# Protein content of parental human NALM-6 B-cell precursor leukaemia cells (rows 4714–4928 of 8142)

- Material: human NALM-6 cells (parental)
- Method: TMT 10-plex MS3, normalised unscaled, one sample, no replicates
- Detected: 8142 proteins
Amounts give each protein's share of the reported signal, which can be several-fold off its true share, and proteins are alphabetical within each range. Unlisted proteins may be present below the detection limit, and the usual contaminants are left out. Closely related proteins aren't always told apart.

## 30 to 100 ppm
symbol,protein name
ABCB6,ATP-binding cassette sub-family B member 6
ABHD12,Lysophosphatidylserine lipase ABHD12
AC118549.1,ZZ-type zinc finger-containing protein 3
ACBD6,Acyl-CoA-binding domain-containing protein 6
AIDA,"Axin interactor, dorsalization-associated protein"
ALG2,"Alpha-1,3/1,6-mannosyltransferase ALG2"
ALKBH2,DNA oxidative demethylase ALKBH2
AMFR,E3 ubiquitin-protein ligase AMFR
AMMECR1,Nuclear protein AMMECR1
ANO10,Anoctamin-10
AP4B1,AP-4 complex subunit beta-1
APTX,Aprataxin
ATG16L1,Autophagy-related protein 16-1
ATP13A3,Polyamine-transporting ATPase 13A3
BCL7B,B-cell CLL/lymphoma 7 protein family member B
BLOC1S4,Biogenesis of lysosome-related organelles complex 1 subunit 4
BRI3BP,BRI3-binding protein
C12orf29,chromosome 12 open reading frame 29
C17orf80,chromosome 17 open reading frame 80
C19orf47,Uncharacterized protein C19orf47
C5orf22,UPF0489 protein C5orf22
CACUL1,CDK2-associated and cullin domain-containing protein 1
CAPN15,Calpain-15
CASC4,cancer susceptibility 4
CBLL1,E3 ubiquitin-protein ligase Hakai
CD48,CD48 antigen
CDCA7L,Cell division cycle-associated 7-like protein
CDK2AP1,Cyclin-dependent kinase 2-associated protein 1
CENPJ,centromere protein J
CENPN,Centromere protein N
CEP41,Centrosomal protein of 41 kDa
CEP63,Centrosomal protein of 63 kDa
CEP78,Centrosomal protein of 78 kDa
CLCN3,H(+)/Cl(-) exchange transporter 3
CMC1,COX assembly mitochondrial protein homolog
CMTR2,Cap-specific mRNA (nucleoside-2'-O-)-methyltransferase 2
CNOT6L,CCR4-NOT transcription complex subunit 6-like
COA6,Cytochrome c oxidase assembly factor 6 homolog
COMMD2,COMM domain-containing protein 2
COQ9,"Ubiquinone biosynthesis protein COQ9, mitochondrial"
COX17,Cytochrome c oxidase copper chaperone
CTU1,Cytoplasmic tRNA 2-thiolation protein 1
CUTC,Copper homeostasis protein cutC homolog
CXCR4,C-X-C chemokine receptor type 4
CYB5A,Cytochrome b5
DAB2,Disabled homolog 2
DAPK3,Death-associated protein kinase 3
DCAF11,DDB1- and CUL4-associated factor 11
DCTN5,Dynactin subunit 5
DCTN6,Dynactin subunit 6
DDX59,Probable ATP-dependent RNA helicase DDX59
DECR2,"Peroxisomal 2,4-dienoyl-CoA reductase [(3E)-enoyl-CoA-producing]"
DGKE,Diacylglycerol kinase epsilon
DHRS11,Dehydrogenase/reductase SDR family member 11
DPP8,Dipeptidyl peptidase 8
EDRF1,Erythroid differentiation-related factor 1
EIF4EBP1,Eukaryotic translation initiation factor 4E-binding protein 1
ELF2,ETS-related transcription factor Elf-2
ELP5,Elongator complex protein 5
EMC10,ER membrane protein complex subunit 10
EMC3,ER membrane protein complex subunit 3
EPC1,Enhancer of polycomb homolog 1
EPHX2,Bifunctional epoxide hydrolase 2
FAM20B,Glycosaminoglycan xylosylkinase
FAM210A,Protein FAM210A
FAM96B,family with sequence similarity 96 member B
FCF1,rRNA-processing protein FCF1 homolog
FOXP4,Forkhead box protein P4
GALNT14,Polypeptide N-acetylgalactosaminyltransferase 14
GATD1,Glutamine amidotransferase-like class 1 domain-containing protein 1
GDAP2,Ganglioside-induced differentiation-associated protein 2
GLIPR2,Golgi-associated plant pathogenesis-related protein 1
GNG7,Guanine nucleotide-binding protein G(I)/G(S)/G(O) subunit gamma-7
GOLM1,Golgi membrane protein 1
GTF2H3,General transcription factor IIH subunit 3
HACL1,2-hydroxyacyl-CoA lyase 1
HAUS7,HAUS augmin-like complex subunit 7
HLA-F,"HLA class I histocompatibility antigen, alpha chain F"
HLCS,Biotin--protein ligase
IDH3G,"Isocitrate dehydrogenase [NAD] subunit gamma, mitochondrial"
INTS5,Integrator complex subunit 5
ITGAV,Integrin alpha-V
ITPR2,"Inositol 1,4,5-trisphosphate-gated calcium channel ITPR2"
KAT5,Histone acetyltransferase KAT5
KIF13A,Kinesin-like protein KIF13A
LLPH,Protein LLP homolog
LRRC14B,Leucine-rich repeat-containing protein 14B
LSM1,U6 snRNA-associated Sm-like protein LSm1
LZTR1,Leucine-zipper-like transcriptional regulator 1
MAGI3,"Membrane-associated guanylate kinase, WW and PDZ domain-containing protein 3"
MAN1A2,"Mannosyl-oligosaccharide 1,2-alpha-mannosidase IB"
MBLAC2,Acyl-coenzyme A thioesterase MBLAC2
MCRIP1,Mapk-regulated corepressor-interacting protein 1
MEAF6,Chromatin modification-related protein MEAF6
MED18,Mediator of RNA polymerase II transcription subunit 18
MED22,Mediator of RNA polymerase II transcription subunit 22
MED8,Mediator of RNA polymerase II transcription subunit 8
METTL1,tRNA (guanine-N(7)-)-methyltransferase
METTL7A,methyltransferase like 7A
MFGE8,Lactadherin
MID1IP1,Mid1-interacting protein 1
MLLT1,Protein ENL
MLXIP,MLX-interacting protein
MMAB,Corrinoid adenosyltransferase MMAB
MMGT1,ER membrane protein complex subunit 5
MOCS2,molybdenum cofactor synthesis 2
MRPL21,Large ribosomal subunit protein bL21m
MRPL28,Large ribosomal subunit protein bL28m
MRPL32,Large ribosomal subunit protein bL32m
MRPS36,mitochondrial ribosomal protein S36
MSH3,DNA mismatch repair protein Msh3
MTCH1,Mitochondrial carrier homolog 1
MTHFS,5-formyltetrahydrofolate cyclo-ligase
MTRR,Methionine synthase reductase
MYL6B,Myosin light chain 6B
N4BP3,NEDD4-binding protein 3
NANP,N-acylneuraminate-9-phosphatase
NCF4,Neutrophil cytosol factor 4
NCOA6,Nuclear receptor coactivator 6
NDRG2,Protein NDRG2
NDUFA2,NADH dehydrogenase [ubiquinone] 1 alpha subcomplex subunit 2
NDUFA6,NADH dehydrogenase [ubiquinone] 1 alpha subcomplex subunit 6
NDUFC2,NADH dehydrogenase [ubiquinone] 1 subunit C2
NDUFS7,"NADH dehydrogenase [ubiquinone] iron-sulfur protein 7, mitochondrial"
NEK7,Serine/threonine-protein kinase Nek7
NFATC2,"Nuclear factor of activated T-cells, cytoplasmic 2"
NRF1,Nuclear respiratory factor 1
NUBP1,Cytosolic Fe-S cluster assembly factor NUBP1
NUDT16L1,Tudor-interacting repair regulator protein
OBSL1,Obscurin-like protein 1
OSBPL2,Oxysterol-binding protein-related protein 2
P4HA2,Prolyl 4-hydroxylase subunit alpha-2
PARL,"Presenilin-associated rhomboid-like protein, mitochondrial"
PARS2,"Probable proline--tRNA ligase, mitochondrial"
PHF21A,PHD finger protein 21A
PIEZO1,Piezo-type mechanosensitive ion channel component 1
PIMREG,Protein PIMREG
PLGRKT,Plasminogen receptor (KT)
PLXNA1,Plexin-A1
POLE4,DNA polymerase epsilon subunit 4
POLR3F,DNA-directed RNA polymerase III subunit RPC6
PRCP,Lysosomal Pro-X carboxypeptidase
PRDM15,PR domain zinc finger protein 15
PRKAB1,5'-AMP-activated protein kinase subunit beta-1
PTEN,"Phosphatidylinositol 3,4,5-trisphosphate 3-phosphatase and dual-specificity protein phosphatase PTEN"
PTTG1,Securin
R3HCC1L,Coiled-coil domain-containing protein R3HCC1L
RAB12,Ras-related protein Rab-12
RAB22A,Ras-related protein Rab-22A
RAB4B-EGLN2,RAB4B-EGLN2 readthrough (NMD candidate)
RAB8B,Ras-related protein Rab-8B
RANBP6,Ran-binding protein 6
RDH13,Retinol dehydrogenase 13
REXO1,RNA exonuclease 1 homolog
RNF25,E3 ubiquitin-protein ligase RNF25
RRN3,RNA polymerase I-specific transcription initiation factor RRN3
SAP30,Histone deacetylase complex subunit SAP30
SCAP,Sterol regulatory element-binding protein cleavage-activating protein
SEC11A,Signal peptidase complex catalytic subunit SEC11A
SERPINE2,Glia-derived nexin
SESN2,Sestrin-2
SIPA1L1,Signal-induced proliferation-associated 1-like protein 1
SKA2,Spindle and kinetochore-associated protein 2
SLAIN1,SLAIN motif-containing protein 1
SLC25A32,Solute carrier family 25 member 32
SLC39A10,Zinc transporter ZIP10
SLC4A2,Anion exchange protein 2
SMG5,Nonsense-mediated mRNA decay factor SMG5
SMG9,Nonsense-mediated mRNA decay factor SMG9
SOAT1,Sterol O-acyltransferase 1
SORBS3,Vinexin
SP110,Sp110 nuclear body protein
SPECC1L,Cytospin-A
SRA1,Steroid receptor RNA activator 1
SRC,Proto-oncogene tyrosine-protein kinase Src
STARD7,"StAR-related lipid transfer protein 7, mitochondrial"
SURF1,Surfeit locus protein 1
TAPBP,Tapasin
TARBP1,tRNA (guanosine(18)-2'-O)-methyltransferase TARBP1
TBC1D2B,TBC1 domain family member 2B
TBC1D7,TBC1 domain family member 7
TCHP,Trichoplein keratin filament-binding protein
TEX30,Testis-expressed protein 30
TFEB,Transcription factor EB
TJAP1,Tight junction-associated protein 1
TMED1,Transmembrane emp24 domain-containing protein 1
TMEM11,"Transmembrane protein 11, mitochondrial"
TMEM181,Transmembrane protein 181
TMEM263,Transmembrane protein 263
TOLLIP,Toll-interacting protein
TPM2,Tropomyosin beta chain
TRAPPC2,Trafficking protein particle complex subunit 2
TRAPPC5,Trafficking protein particle complex subunit 5
TRAPPC6B,Trafficking protein particle complex subunit 6B
TRIOBP,TRIO and F-actin-binding protein
TRIT1,tRNA dimethylallyltransferase
TSR2,Pre-rRNA-processing protein TSR2 homolog
TTC26,tetratricopeptide repeat domain 26
TTC39C,Tetratricopeptide repeat protein 39C
TTL,Tubulin--tyrosine ligase
UBE2A,Ubiquitin-conjugating enzyme E2 A
UCKL1,Uridine-cytidine kinase-like 1
URGCP,Up-regulator of cell proliferation
USF1,Upstream stimulatory factor 1
VAMP5,Vesicle-associated membrane protein 5
VPS37A,Vacuolar protein sorting-associated protein 37A
VPS72,Vacuolar protein sorting-associated protein 72 homolog
XPA,DNA repair protein complementing XP-A cells
ZC3H12D,Probable ribonuclease ZC3H12D
ZFAND6,AN1-type zinc finger protein 6
ZMIZ1,Zinc finger MIZ domain-containing protein 1
ZMYND11,Zinc finger MYND domain-containing protein 11
ZNF639,Zinc finger protein 639
ZNF740,Zinc finger protein 740
ZYG11B,Protein zyg-11 homolog B